== LOC100813682, Enoyl reductase (ER) domain-containing protein in Glycine max ==

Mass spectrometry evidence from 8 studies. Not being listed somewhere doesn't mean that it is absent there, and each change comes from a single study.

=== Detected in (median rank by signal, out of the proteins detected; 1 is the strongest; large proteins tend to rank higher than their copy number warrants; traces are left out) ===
seed [rank 500 of 3500 (1 study)]
alternative protein food [rank 710 of 4300 (1 study)]
miso (microbial community with Glycine max) [rank 540 of 1200 (1 study)]
tofu [rank 580 of 1300 (1 study)]
radicle [rank 910 of 3100 (1 study)]
root [rank 1700 of 5500 (1 study)]
leaf [rank 1200 of 1900 (3 studies, 1100 to 1400)]